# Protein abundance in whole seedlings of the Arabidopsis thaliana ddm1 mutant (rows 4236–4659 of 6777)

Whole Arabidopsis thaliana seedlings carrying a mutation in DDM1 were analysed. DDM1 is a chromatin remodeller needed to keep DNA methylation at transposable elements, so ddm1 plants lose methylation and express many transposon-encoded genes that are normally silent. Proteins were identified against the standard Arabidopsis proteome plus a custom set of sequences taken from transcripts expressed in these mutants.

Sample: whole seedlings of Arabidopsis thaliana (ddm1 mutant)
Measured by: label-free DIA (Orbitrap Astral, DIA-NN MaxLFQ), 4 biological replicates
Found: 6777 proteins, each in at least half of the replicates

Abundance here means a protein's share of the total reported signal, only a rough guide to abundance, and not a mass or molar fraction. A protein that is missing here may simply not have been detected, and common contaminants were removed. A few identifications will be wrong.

MUL3.12 (L-dopachrome isomerase)  7.2 ppm
At5g48680 (At5g48680)  7.2 ppm
QUA3 (Probable pectin methyltransferase QUA3)  7.2 ppm
CUT1 (3-ketoacyl-CoA synthase 6)  7.1 ppm
At2g46780 (At2g46780)  7.1 ppm
At1g26750 (Small ribosomal subunit protein mS23)  7.1 ppm
NUP54 (Nuclear pore complex protein NUP54)  7.1 ppm
PIP2-3 (Aquaporin PIP2-3)  7.1 ppm
XTH9 (Xyloglucan endotransglucosylase/hydrolase protein 9)  7.1 ppm
CTPA1 (Carboxyl-terminal-processing peptidase 1, chloroplastic)  7.1 ppm
CCB4 (Protein COFACTOR ASSEMBLY OF COMPLEX C SUBUNIT B CCB4, chloroplastic)  7.1 ppm
AIR3 (Subtilisin-like protease SBT5.3)  7.1 ppm
GTE4 (Transcription factor GTE4)  7.1 ppm
CYP71B7 (Cytochrome P450 71B7)  7.1 ppm
At5g05960 (At5g05960)  7.1 ppm
At5g42850 (Thioredoxin-like protein Clot)  7.1 ppm
OEP24A (Outer envelope pore protein 24A, chloroplastic)  7.1 ppm
SCPL11 (Serine carboxypeptidase-like 11)  7.1 ppm
At3g02420 (AT3g02420/F16B3_5)  7.1 ppm
SSU2 (3-isopropylmalate dehydratase small subunit 2)  7 ppm
STN7 (Serine/threonine-protein kinase STN7, chloroplastic)  7 ppm
T30F21.20 (AT1G78460 protein)  7 ppm
ASD2 (Alpha-L-arabinofuranosidase 2)  7 ppm
At2g02510 (NADH dehydrogenase [ubiquinone] 1 beta subcomplex subunit 3-A)  7 ppm
DRT101 (Phosphoacetylglucosamine mutase)  7 ppm
RAB18 (Dehydrin Rab18)  7 ppm
SAL3 (Probable 3'(2'),5'-bisphosphate nucleotidase 3)  7 ppm
SDC (Serine decarboxylase)  7 ppm
NFYB10/NFYB8 (Nuclear transcription factor Y subunit B-10)  7 ppm
YKT61 (VAMP-like protein YKT61)  7 ppm
MXK3.5 (At5g64830)  7 ppm
At3g25680 (SLH domain protein)  6.9 ppm
AIH (Agmatine deiminase)  6.9 ppm
HIPP26 (Heavy metal-associated isoprenylated plant protein 26)  6.9 ppm
At3g63000 (NPL4-like protein 1)  6.9 ppm
EXL3 (Protein EXORDIUM-like 3)  6.9 ppm
4CL2 (4-coumarate--CoA ligase 2)  6.9 ppm
CAMTA2 (Calmodulin-binding transcription activator 2)  6.9 ppm
T4C21_220 (At3g60810)  6.9 ppm
At1g64430 (Pentatricopeptide repeat (PPR) superfamily protein)  6.9 ppm
TBL25 (Protein trichome birefringence-like 25)  6.9 ppm
At1g80930 (At1g80930/F23A5_23)  6.9 ppm
FTIP4 (FT-interacting protein 4)  6.9 ppm
AFPH2 (AFP homolog 2)  6.9 ppm
LUT2 (Lycopene epsilon cyclase, chloroplastic)  6.9 ppm
EXO70H7 (Exocyst subunit Exo70 family protein)  6.9 ppm
PGDH2 (D-3-phosphoglycerate dehydrogenase 2, chloroplastic)  6.9 ppm
SMP2 (Pre-mRNA-splicing factor SLU7-B)  6.9 ppm
SPD1 (Protein SEEDLING PLASTID DEVELOPMENT 1)  6.9 ppm
VTI11 (Vesicle transport v-SNARE 11)  6.9 ppm
FTRA1 (Ferredoxin-thioredoxin reductase subunit A1, chloroplastic)  6.8 ppm
At2g13440 (Glucose-inhibited division family A protein)  6.8 ppm
At2g02570 (Nucleic acid binding/RNA binding protein)  6.8 ppm
CBP60B (Calmodulin-binding protein 60 B)  6.8 ppm
TIM9 (Mitochondrial import inner membrane translocase subunit TIM9)  6.8 ppm
ALPHA-ADR (AP-2 complex subunit alpha-1)  6.8 ppm
UGT76C5 (UDP-glycosyltransferase 76C5)  6.8 ppm
AHP2 (Histidine-containing phosphotransfer protein 2)  6.8 ppm
NADKC (Calmodulin calcium-dependent NAD kinase)  6.8 ppm
ARASP (Membrane metalloprotease ARASP, chloroplastic)  6.8 ppm
At1g19110 (Inter-alpha-trypsin inhibitor heavy chain-like protein)  6.8 ppm
At1g29040 (50S ribosomal protein L34)  6.8 ppm
At3g56060 (AT3g56060/F18O21_20)  6.8 ppm
At4g34480 (Glucan endo-1,3-beta-glucosidase 7)  6.8 ppm
TGG4 (Myrosinase 4)  6.8 ppm
ASIL2 (Trihelix transcription factor ASIL2)  6.8 ppm
DEX1 (Protein DEFECTIVE IN EXINE FORMATION 1)  6.8 ppm
F6I1.17 (7-dehydrocholesterol reductase-like protein)  6.7 ppm
AT5TE42135.A__longsense__AT5TE42135.A.1:  6.7 ppm
ICR1 (Interactor of constitutive active ROPs 1)  6.7 ppm
UGT76B1 (UDP-glycosyltransferase 76B1)  6.7 ppm
LDIP (Voltage-dependent L-type calcium channel subunit)  6.7 ppm
AGT3 (Alanine--glyoxylate aminotransferase 2 homolog 2, mitochondrial)  6.7 ppm
T1B9.16 (GPI transamidase component PIG-S-like protein)  6.7 ppm
SOT11 (Cytosolic sulfotransferase 11)  6.7 ppm
MSR2 (Protein MANNAN SYNTHESIS-RELATED 2)  6.7 ppm
ABCG12 (ABC transporter G family member 12)  6.7 ppm
UGT76E11 (UDP-glycosyltransferase 76E11)  6.7 ppm
NMD3 (60S ribosomal export protein NMD3)  6.6 ppm
At2g45520 (Coiled-coil protein)  6.6 ppm
RID2 (18S rRNA (guanine-N(7))-methyltransferase RID2)  6.6 ppm
PEX4 (Protein PEROXIN-4)  6.6 ppm
At4g23560 (Endoglucanase 20)  6.6 ppm
At5g10290 (Probable LRR receptor-like serine/threonine-protein kinase At5g10290)  6.6 ppm
At2g25800 (Elongation factor Ts (DUF810))  6.6 ppm
BOLA1 (Protein BOLA1, chloroplastic)  6.6 ppm
MFL1 (Protein MITOFERRINLIKE 1, chloroplastic)  6.6 ppm
At3g18230 (At3g18230)  6.6 ppm
At4g23730 (glucose-6-phosphate 1-epimerase)  6.6 ppm
NOL (Chlorophyll(ide) b reductase NOL, chloroplastic)  6.6 ppm
P4H5 (Prolyl 4-hydroxylase 5)  6.5 ppm
RBCX2 (Chaperonin-like RbcX protein 2, chloroplastic)  6.5 ppm
SCAMP4 (Secretory carrier-associated membrane protein 4)  6.5 ppm
PU1 (Pullulanase 1, chloroplastic)  6.5 ppm
At1g11480 (At1g11480/T23J18_15)  6.5 ppm
ABA2 (Xanthoxin dehydrogenase)  6.5 ppm
At5g20400 (2-oxoglutarate (2OG) and Fe(II)-dependent oxygenase superfamily protein)  6.5 ppm
CSN1 (COP9 signalosome complex subunit 1)  6.5 ppm
At1g15410 (Aspartate-glutamate racemase family)  6.5 ppm
KTI1 (Kunitz trypsin inhibitor 1)  6.5 ppm
At3g06035 (Uncharacterized GPI-anchored protein At3g06035)  6.5 ppm
At3g52170 (DNA binding protein)  6.5 ppm
At3g01920 (Threonylcarbamoyl-AMP synthase)  6.5 ppm
EXO70D2 (Exocyst subunit Exo70 family protein)  6.5 ppm
VAMP711 (Vesicle-associated membrane protein 711)  6.5 ppm
RSA1 (Protein SHORT ROOT IN SALT MEDIUM 1)  6.5 ppm
MXI22.1 (AT5g50310/MXI22_1)  6.5 ppm
At1g02890 (AAA-type ATPase family protein)  6.4 ppm
FAX2 (Protein FATTY ACID EXPORT 2, chloroplastic)  6.4 ppm
ARL8A (ADP-ribosylation factor-like protein 8a)  6.4 ppm
MZB10.8 (8-amino-7-oxononanoate synthase)  6.4 ppm
NUP50B (Nuclear pore complex protein NUP50B)  6.4 ppm
MTB (N6-adenosine-methyltransferase non-catalytic subunit MTB)  6.4 ppm
CAND1 (Cullin-associated NEDD8-dissociated protein 1)  6.4 ppm
NFD5 (Small ribosomal subunit protein mS77 (rPPR2))  6.4 ppm
At5g52580 (TBC1 domain family member 15)  6.4 ppm
MSF19.7 (Afadin/alpha-actinin-binding protein)  6.4 ppm
At1g06840 (Probable LRR receptor-like serine/threonine-protein kinase At1g06840)  6.4 ppm
AOX1A (Ubiquinol oxidase 1a, mitochondrial)  6.4 ppm
At1g55890 (Small ribosomal subunit protein mS78 (rPPR3a))  6.4 ppm
At3g06040 (Ribosomal protein L12/ ATP-dependent Clp protease adaptor protein ClpS family protein)  6.4 ppm
PUX11 (Plant UBX domain-containing protein 11)  6.4 ppm
At3g04820 (Pseudouridine synthase family protein)  6.3 ppm
QUA2 (Probable pectin methyltransferase QUA2)  6.3 ppm
PDF1A (Peptide deformylase 1A, chloroplastic/mitochondrial)  6.3 ppm
EMB1865 (CRS1 / YhbY (CRM) domain-containing protein)  6.3 ppm
T32B20.g (Tetratricopeptide repeat (TPR)-like superfamily protein)  6.3 ppm
UBC7 (Ubiquitin-conjugating enzyme E2 7)  6.3 ppm
RH12 (DEAD-box ATP-dependent RNA helicase 12)  6.3 ppm
At2g38580 (Mitochondrial ATP synthase D chain-related protein)  6.3 ppm
At5g13260 (Myosin)  6.3 ppm
GDPD2 (Glycerophosphodiester phosphodiesterase GDPD2)  6.3 ppm
LOT (Immunoglobulin)  6.3 ppm
At1g72165/T9N14_2 (MICOS complex subunit, putative (DUF543))  6.3 ppm
MON1 (Vacuolar fusion protein MON1 homolog)  6.3 ppm
CAND7 (Protein CANDIDATE G-PROTEIN COUPLED RECEPTOR 7)  6.3 ppm
At5g67220 (tRNA-dihydrouridine(16/17) synthase [NAD(P)(+)])  6.2 ppm
SAE2 (SUMO-activating enzyme subunit 2)  6.2 ppm
ILL2 (IAA-amino acid hydrolase ILR1-like 2)  6.2 ppm
At5g15610 (Eukaryotic translation initiation factor 3 subunit M)  6.2 ppm
TASH3 (SH3 domain-containing protein)  6.2 ppm
CER26 (Protein ECERIFERUM 26)  6.2 ppm
PFD3 (Prefoldin subunit 3)  6.2 ppm
At1g13820 (Alpha/beta-Hydrolases superfamily protein)  6.2 ppm
VPS24-1 (Vacuolar protein sorting-associated protein 24 homolog 1)  6.2 ppm
At3g06410 (Zinc finger CCCH domain-containing protein 34)  6.2 ppm
ORRM2 (Organelle RRM domain-containing protein 2, mitochondrial)  6.2 ppm
At1g65900 (At1g65900/F12P19_7)  6.2 ppm
GAPCP2 (Glyceraldehyde-3-phosphate dehydrogenase GAPCP2, chloroplastic)  6.1 ppm
At3g59020 (Importin beta-like SAD2 homolog)  6.1 ppm
F18B3.70 (Esterase/lipase/thioesterase family protein)  6.1 ppm
MLBP1 (Polyketide cyclase / dehydrase and lipid transport protein)  6.1 ppm
SBT1.5 (Subtilisin-like protease SBT1.5)  6.1 ppm
AAE13 (Malonate--CoA ligase)  6.1 ppm
FKBP17-1 (Peptidyl-prolyl cis-trans isomerase FKBP17-1, chloroplastic)  6.1 ppm
CITRX (Thioredoxin-like protein CITRX, chloroplastic)  6.1 ppm
CTPS1 (CTP synthase)  6.1 ppm
At1g22630 (At1g22630/F12K8_2)  6.1 ppm
PRDA1 (Protein PEP-RELATED DEVELOPMENT ARRESTED 1, chloroplastic)  6.1 ppm
KAT1 (3-ketoacyl-CoA thiolase 1, peroxisomal)  6.1 ppm
At1g80940 (F23A5.30 protein)  6.1 ppm
At2g27140 (At2g27140)  6.1 ppm
At2g20920 (At2g20920/F5H14.11)  6.1 ppm
XI-K (Myosin-17)  6.1 ppm
CDC48D (Cell division control protein 48 homolog D)  6.1 ppm
JAC1 (J domain-containing protein required for chloroplast accumulation response 1)  6.1 ppm
CPP1 (Protein CHAPERONE-LIKE PROTEIN OF POR1, chloroplastic)  6.1 ppm
UGT72D1 (UDP-glycosyltransferase 72D1)  6 ppm
BRIX1-2 (Ribosome biogenesis protein BRX1 homolog 2)  6 ppm
ATTI6 (Defensin-like protein 197)  6 ppm
B''ALPHA (Serine/threonine protein phosphatase 2A regulatory subunit B''alpha)  6 ppm
MNC17.12 (AT5g59210/mnc17_100)  6 ppm
EIF(ISO)4E (Eukaryotic translation initiation factor isoform 4E)  6 ppm
VCR (Varicose-related protein)  6 ppm
SCL30 (Serine/arginine-rich SC35-like splicing factor SCL30)  6 ppm
LPR2 (Multicopper oxidase LPR2)  6 ppm
MSF3.15 (Signal recognition particle receptor subunit beta)  6 ppm
URH1 (Uridine nucleosidase 1)  6 ppm
SESA5 (2S seed storage protein 5)  6 ppm
BIG3 (Brefeldin A-inhibited guanine nucleotide-exchange protein 3)  6 ppm
RAF20 (RAF-like serine/threonine-protein kinase 20)  6 ppm
QQT2 (GPN-loop GTPase QQT2)  5.9 ppm
SEC15B (Exocyst complex component SEC15B)  5.9 ppm
ZFWD2 (Zinc finger CCCH domain-containing protein 63)  5.9 ppm
TPS10 (Probable alpha,alpha-trehalose-phosphate synthase [UDP-forming] 10)  5.9 ppm
AAO1 (Indole-3-acetaldehyde oxidase)  5.9 ppm
PHOX4 (Protein PHOX4)  5.9 ppm
At4g34150 (At4g34150)  5.9 ppm
DJ1E (DJ-1 protein homolog E)  5.9 ppm
AT4TE17240__longsense__AT4TE17240.1:4421  5.9 ppm
CYP706A5 (At4g12310)  5.9 ppm
MQB2.23 (At5g62910)  5.9 ppm
POX1 (Proline dehydrogenase 1, mitochondrial)  5.9 ppm
At1g24160 (F3I6.9 protein)  5.9 ppm
SEC23A (Protein transport protein SEC23 A)  5.9 ppm
At5g35735 (Cytochrome b561 and DOMON domain-containing protein At5g35735)  5.9 ppm
At1g26460 (Pentatricopeptide repeat-containing protein At1g26460, mitochondrial)  5.9 ppm
ECA4 (Calcium-transporting ATPase 4, endoplasmic reticulum-type)  5.9 ppm
PATL5 (Patellin-5)  5.9 ppm
PNP2 (Polyribonucleotide nucleotidyltransferase 2, mitochondrial)  5.9 ppm
SUS1 (Sucrose synthase 1)  5.9 ppm
At3g52640/At3g52650 (Nicastrin)  5.8 ppm
TOPP2 (Serine/threonine-protein phosphatase PP1 isozyme 2)  5.8 ppm
At5g22580 (Stress-response A/B barrel domain-containing protein At5g22580)  5.8 ppm
ILR1 (IAA-amino acid hydrolase ILR1)  5.8 ppm
EXL1 (Protein EXORDIUM-like 1)  5.8 ppm
RABB1B (Ras-related protein RABB1b)  5.8 ppm
At2g27290 (At2g27290)  5.8 ppm
DAP2 (aspartyl aminopeptidase)  5.8 ppm
PAI3 (N-(5'-phosphoribosyl)anthranilate isomerase 3, chloroplastic)  5.8 ppm
EHD1 (EH domain-containing protein 1)  5.8 ppm
MO1 (Monooxygenase 1)  5.8 ppm
At2g19680 (Copia-like retroelement pol polyprotein)  5.8 ppm
At1g20540 (Transducin/WD40 repeat-like superfamily protein)  5.8 ppm
At3g26990 (At3g26990)  5.8 ppm
VPS51 (Vacuolar protein sorting-associated protein 51 homolog)  5.7 ppm
At5g10780 (ER membrane protein complex subunit 4)  5.7 ppm
At3g28760 (3-dehydroquinate synthase)  5.7 ppm
ATG3 (Autophagy-related protein 3)  5.7 ppm
MSRA1 (Peptide methionine sulfoxide reductase A1)  5.7 ppm
OFUT15 (O-fucosyltransferase 15)  5.7 ppm
At4g00560 (NAD(P)-binding Rossmann-fold superfamily protein)  5.7 ppm
At2g21860 (At2g21860/F7D8.18)  5.7 ppm
At5g04550 (AT5g04550/T32M21_140)  5.7 ppm
TOM9-2 (Mitochondrial import receptor subunit TOM9-2)  5.7 ppm
At3g02650 (Small ribosomal subunit protein mS80 (rPPR6))  5.7 ppm
GAT1 (Thioredoxin M3, chloroplastic)  5.7 ppm
P2 (NADP-dependent alkenal double bond reductase P2)  5.7 ppm
EIF3B-2 (Eukaryotic translation initiation factor 3 subunit B)  5.7 ppm
At3g10405 (At3g10405)  5.7 ppm
CXE8 (Probable carboxylesterase 8)  5.7 ppm
WHY2 (Single-stranded DNA-binding protein WHY2, mitochondrial)  5.7 ppm
HGO (Homogentisate 1,2-dioxygenase)  5.7 ppm
At1g07210 (Small ribosomal subunit protein bS18c)  5.7 ppm
AGD12 (ADP-ribosylation factor GTPase-activating protein AGD12)  5.7 ppm
AT2TE42810.B__longsense__AT2TE42810.B.1:  5.7 ppm
At3g45770 (Enoyl-[acyl-carrier-protein] reductase, mitochondrial)  5.7 ppm
At4g27530 (At4g27530)  5.7 ppm
At4g26620 (Sucrase-like protein)  5.7 ppm
At2g44380 (At2g44380)  5.7 ppm
At3g52570 (AT3g52570/F22O6_50)  5.7 ppm
NHL39 (Late embryogenesis abundant (LEA) hydroxyproline-rich glycoprotein family)  5.7 ppm
ABCB4 (ABC transporter B family member 4)  5.6 ppm
At3g58180 (Deoxyhypusine hydroxylase)  5.6 ppm
COAD (Phosphopantetheine adenylyltransferase)  5.6 ppm
At2g17033 (Pentatricopeptide repeat-containing protein At2g17033)  5.6 ppm
PABN2 (Polyadenylate-binding protein 2)  5.6 ppm
At5g03900 (Uncharacterized protein At5g03900, chloroplastic)  5.6 ppm
At1g27430 (GYF domain-containing protein)  5.6 ppm
RPP8L4 (Probable disease resistance RPP8-like protein 4)  5.6 ppm
At2g39795 (Uncharacterized protein At2g39795, mitochondrial)  5.6 ppm
At3g13940 (DNA binding / DNA-directed RNA polymerase)  5.6 ppm
APUM5 (Pumilio homolog 5)  5.6 ppm
RPN2B (26S proteasome non-ATPase regulatory subunit 1 homolog B)  5.6 ppm
At5g07870 (HXXXD-type acyl-transferase family protein)  5.6 ppm
UKL3 (Uridine kinase-like protein 3)  5.6 ppm
AT1TE65060__longsense__AT1TE65060.17:114  5.6 ppm
PAP11 (Probable plastid-lipid-associated protein 11, chloroplastic)  5.6 ppm
AMC1 (Metacaspase-1)  5.6 ppm
At5g03905 (Iron-sulfur assembly protein IscA-like 2, mitochondrial)  5.6 ppm
LIGB (Extradiol ring-cleavage dioxygenase)  5.6 ppm
MSSP1 (Monosaccharide-sensing protein 1)  5.6 ppm
F4F15.90 (ARM repeat superfamily protein)  5.6 ppm
GRXC1 (Glutaredoxin-C1)  5.6 ppm
XCT (Protein XAP5 CIRCADIAN TIMEKEEPER)  5.5 ppm
At4g08520 (Coatomer subunit zeta-3)  5.5 ppm
ELF9 (At5g16260)  5.5 ppm
PHOX3 (Protein PHOX3)  5.5 ppm
At5g45490 (Probable disease resistance protein At5g45490)  5.5 ppm
PTAC7 (Protein PLASTID TRANSCRIPTIONALLY ACTIVE 7)  5.5 ppm
SQD2 (Sulfoquinovosyl transferase SQD2)  5.5 ppm
PUX2 (Plant UBX domain-containing protein 2)  5.5 ppm
ABC1K1 (Protein ACTIVITY OF BC1 COMPLEX KINASE 1, chloroplastic)  5.5 ppm
GH3.6 (Indole-3-acetic acid-amido synthetase GH3.6)  5.5 ppm
At1g30130 (AT1G30130 protein)  5.5 ppm
At5g19150 (ATP-dependent (S)-NAD(P)H-hydrate dehydratase)  5.5 ppm
MCM2 (DNA replication licensing factor MCM2)  5.5 ppm
At2g35820 (Ureidoglycolate hydrolase)  5.5 ppm
PAO5 (Probable polyamine oxidase 5)  5.5 ppm
ELP1 (Elongator complex protein 1)  5.5 ppm
At4g34730 (Probable ribosome-binding factor A, chloroplastic)  5.5 ppm
OTU1 (OVARIAN TUMOR DOMAIN-containing deubiquitinating enzyme 1)  5.5 ppm
At1g02360 (Chitinase family protein)  5.5 ppm
HMGB1 (High mobility group B protein 1)  5.5 ppm
C7A10.270 (UDP-N-acetylmuramoyl-L-alanyl-D-glutamate-2, 6-diaminopimelate ligase)  5.5 ppm
F1P2.160 (Transcription regulator/ zinc ion binding protein)  5.4 ppm
At2g17972 (Expressed protein)  5.4 ppm
At1g75560 (DNA-binding protein)  5.4 ppm
NOB1 (RNA-binding NOB1-like protein)  5.4 ppm
At2g05310 (Expressed protein)  5.4 ppm
At1g07830 (Large ribosomal subunit protein uL29m)  5.4 ppm
TUBB1 (Tubulin beta-1 chain)  5.4 ppm
TMN2 (Transmembrane 9 superfamily member 2)  5.4 ppm
ARC5 (Dynamin-like protein ARC5)  5.4 ppm
CINV2 (Alkaline/neutral invertase CINV2)  5.4 ppm
At5g22120 (At5g22100)  5.4 ppm
PGPP1 (Phosphatidylglycerophosphate phosphatase 1, chloroplastic/mitochondrial)  5.4 ppm
At2g36930 (Expressed protein)  5.4 ppm
At1g29840 (Alpha/beta-Hydrolases superfamily protein)  5.4 ppm
At3g06610 (DNA-binding enhancer protein-like protein)  5.4 ppm
SUVH9 (Histone-lysine N-methyltransferase family member SUVH9)  5.4 ppm
PDS5A (Sister chromatid cohesion protein PDS5 homolog A)  5.4 ppm
RPL13AC (Large ribosomal subunit protein uL13x)  5.3 ppm
At4g24290 (MACPF domain-containing protein At4g24290)  5.3 ppm
At3g19240 (Dem protein)  5.3 ppm
PRIN2 (Protein PLASTID REDOX INSENSITIVE 2, chloroplastic)  5.3 ppm
TRM7B (Putative rRNA methyltransferase)  5.3 ppm
PCO3 (Plant cysteine oxidase 3)  5.3 ppm
TRAPPC6 (Transport protein particle (TRAPP) component)  5.3 ppm
WCRKC2 (Thioredoxin-like 3-2, chloroplastic)  5.2 ppm
At1g67325 (RanBP2-type zinc finger protein At1g67325)  5.2 ppm
At1g54610 (Probable serine/threonine-protein kinase At1g54610)  5.2 ppm
PPR4 (Pentatricopeptide repeat-containing protein At5g04810, chloroplastic)  5.2 ppm
TMN11 (Transmembrane 9 superfamily member 11)  5.2 ppm
RAP (RAP domain-containing protein, chloroplastic)  5.2 ppm
ENDO5 (Endonuclease 5)  5.2 ppm
At1g23430 (Peptidase C15, pyroglutamyl peptidase I-like protein)  5.2 ppm
At4g37920 (Uncharacterized protein At4g37920)  5.2 ppm
AGD14 (Probable ADP-ribosylation factor GTPase-activating protein AGD14)  5.2 ppm
At2g36360 (Galactose oxidase/kelch repeat superfamily protein)  5.2 ppm
MHJ24.14 (AT5g64160/MHJ24_14)  5.2 ppm
GGP3 (Gamma-glutamyl peptidase 3)  5.2 ppm
At1g75040 (Pathogenesis-related protein 5)  5.2 ppm
MAC9.6 (Stress up-regulated Nod 19 protein)  5.2 ppm
KIN2 (Stress-induced protein KIN2)  5.2 ppm
DIR13 (Dirigent protein 13)  5.2 ppm
At5g02940 (Putative ion channel POLLUX-like 1)  5.2 ppm
At1g01630 (Polyphosphoinositide binding protein, putative)  5.2 ppm
ALKBH10B (RNA demethylase ALKBH10B)  5.2 ppm
MHK10.3 (ESSS subunit of NADH:ubiquinone oxidoreductase (Complex I) protein)  5.1 ppm
CRSH (Alpha/beta-Hydrolases superfamily protein)  5.1 ppm
RDL5 (Probable cysteine protease RDL5)  5.1 ppm
MOP10.6 (Outer membrane OMP85 family protein)  5.1 ppm
PCK2 (Phosphoenolpyruvate carboxykinase (ATP) 2)  5.1 ppm
BBR (E3 ubiquitin ligase BIG BROTHER-related)  5.1 ppm
At5g42570 (Endoplasmic reticulum transmembrane protein)  5.1 ppm
At5g14680 (Adenine nucleotide alpha hydrolases-like superfamily protein)  5.1 ppm
PCMP-H66 (Pentatricopeptide repeat-containing protein At2g15690, mitochondrial)  5.1 ppm
FHY1 (Flavin mononucleotide hydrolase 1, chloroplatic)  5.1 ppm
At4g21770 (RNA pseudouridine synthase 6, chloroplastic)  5 ppm
At5g27990 (At5g27990)  5 ppm
At4g26130 (AT4g26130/F20B18_240)  5 ppm
SCD2 (Coiled-coil domain-containing protein SCD2)  5 ppm
AERO2 (Endoplasmic reticulum oxidoreductin-2)  5 ppm
APL2 (Glucose-1-phosphate adenylyltransferase large subunit 2, chloroplastic)  5 ppm
SYP32 (Syntaxin-32)  5 ppm
RTNLB4 (Reticulon-like protein B4)  5 ppm
CPK11 (Calcium-dependent protein kinase 11)  5 ppm
At3g20230 (AT3G20230 protein)  5 ppm
PTST (Protein PTST homolog 3, chloroplastic)  5 ppm
TPS8 (Probable alpha,alpha-trehalose-phosphate synthase [UDP-forming] 8)  5 ppm
At4g37560 (Acetamidase/Formamidase family protein)  5 ppm
RRP41 (Exosome complex component RRP41 homolog)  5 ppm
SMEK1 (Binding protein)  5 ppm
ATG16 (Autophagy-related protein 16)  5 ppm
TTL (Uric acid degradation bifunctional protein TTL)  5 ppm
PDV2 (Plastid division protein PDV2)  5 ppm
At2g33840 (Tyrosine--tRNA ligase 1, cytoplasmic)  5 ppm
TNO1 (Trans-Golgi network-localized SYP41-interacting protein 1)  4.9 ppm
ECI2 (Enoyl-CoA delta isomerase 2, peroxisomal)  4.9 ppm
PDIL5-1 (Protein disulfide-isomerase 5-1)  4.9 ppm
CYP72A15 (Cytochrome P450 72A15)  4.9 ppm
At3g19740 (P-loop containing nucleoside triphosphate hydrolases superfamily protein)  4.9 ppm
ASHR2 (Histone-lysine N-methyltransferase ASHR2)  4.9 ppm
BGLU19 (Beta-glucosidase 19)  4.9 ppm
At1g75510 (At1g75700)  4.9 ppm
CTL1 (Chitinase-like protein 1)  4.9 ppm
AVPL1 (Pyrophosphate-energized membrane proton pump 2)  4.9 ppm
M3KE1 (MAP3K epsilon protein kinase 1)  4.9 ppm
MAP65-6 (65-kDa microtubule-associated protein 6)  4.9 ppm
At1g60080 (Ribosomal RNA-processing protein 43)  4.9 ppm
ETFQO (Electron transfer flavoprotein-ubiquinone oxidoreductase, mitochondrial)  4.9 ppm
At3g01590 (glucose-6-phosphate 1-epimerase)  4.9 ppm
VPS20.1 (Vacuolar protein sorting-associated protein 20 homolog 1)  4.9 ppm
MitHPPK/DHPS (Folate synthesis bifunctional protein, mitochondrial)  4.9 ppm
CXXS1 (Thioredoxin-like protein CXXS1)  4.9 ppm
At2g02400 (NAD(P)-binding Rossmann-fold superfamily protein)  4.9 ppm
GBF1 (G-box-binding factor 1)  4.9 ppm
At1g03280 (TFIIE-alpha 1)  4.9 ppm
BZIP18 (bZIP transcription factor 18)  4.9 ppm
At4g18930 (Cyclic phosphodiesterase)  4.8 ppm
At4g27130/At1g54290 (Protein translation factor SUI1 homolog 1)  4.8 ppm
NDB2 (External alternative NAD(P)H-ubiquinone oxidoreductase B2, mitochondrial)  4.8 ppm
GRXC5 (Glutaredoxin-C5, chloroplastic)  4.8 ppm
At3g02900 (Low-density receptor-like protein)  4.8 ppm
T16O9.18 (Class I peptide chain release factor)  4.8 ppm
MEFG2 (Elongation factor G-2, mitochondrial)  4.8 ppm
T16K5.150 (AT3g49800/T16K5_150)  4.8 ppm
MIOX2 (Inositol oxygenase 2)  4.8 ppm
THIM (Hydroxyethylthiazole kinase)  4.8 ppm
AHL26 (AT-hook motif nuclear-localized protein 26)  4.8 ppm
At4g04614 (At4g04614)  4.8 ppm
AMPD (AMP deaminase)  4.8 ppm
DGK3 (Diacylglycerol kinase 3)  4.8 ppm
SWEET11 (Bidirectional sugar transporter SWEET11)  4.8 ppm
PAH2 (Phosphatidate phosphatase PAH2)  4.8 ppm
RER5 (Protein RETICULATA-RELATED 5, chloroplastic)  4.8 ppm
REIL1 (Cytoplasmic 60S subunit biogenesis factor REI1 homolog 1)  4.7 ppm
ISCA (Iron-sulfur assembly protein IscA, chloroplastic)  4.7 ppm
At1g56423 (Uncharacterized protein)  4.7 ppm
extA (Bifunctional inhibitor/lipid-transfer protein/seed storage 2S albumin superfamily protein)  4.7 ppm
At3g09890 (Ankyrin repeat family protein)  4.7 ppm
AT1TE19130.B__longsense__AT1TE19130.B.1:  4.7 ppm
UBC14 (Ubiquitin-conjugating enzyme E2 14)  4.7 ppm
CYP40 (Peptidyl-prolyl cis-trans isomerase CYP40)  4.7 ppm
COQ6 (Ubiquinone biosynthesis monooxygenase COQ6, mitochondrial)  4.7 ppm
RTNLB5 (Reticulon-like protein B5)  4.7 ppm
MJI6.21 (Cofactor-independent phosphoglycerate mutase)  4.7 ppm
SIRB (Sirohydrochlorin ferrochelatase, chloroplastic)  4.7 ppm
SUC1 (Sucrose transport protein SUC1)  4.7 ppm
PDE318 (GTP-binding protein, putative)  4.7 ppm
At3g15590 (Pentatricopeptide repeat-containing protein At3g15590, mitochondrial)  4.7 ppm
MED16 (Mediator of RNA polymerase II transcription subunit 16)  4.7 ppm
PEX11E (Peroxisomal membrane protein 11E)  4.7 ppm
XTH32 (Probable xyloglucan endotransglucosylase/hydrolase protein 32)  4.7 ppm
BIR2 (Inactive LRR receptor-like serine/threonine-protein kinase BIR2)  4.7 ppm
SPS3 (Solanesyl diphosphate synthase 3, chloroplastic/mitochondrial)  4.7 ppm
SSU3 (3-isopropylmalate dehydratase small subunit 3)  4.7 ppm
MDN11.10 (2-oxoglutarate (2OG) and Fe(II)-dependent oxygenase superfamily protein)  4.7 ppm
At3g08780 (AT3g08780/F17O14_25)  4.7 ppm
MJJ3.7 (Signal recognition particle receptor subunit beta)  4.7 ppm
ABHD11 (Alpha/beta-Hydrolases superfamily protein)  4.7 ppm
THO1 (THO complex subunit 1)  4.7 ppm
HCC1 (Protein SCO1 homolog 1, mitochondrial)  4.7 ppm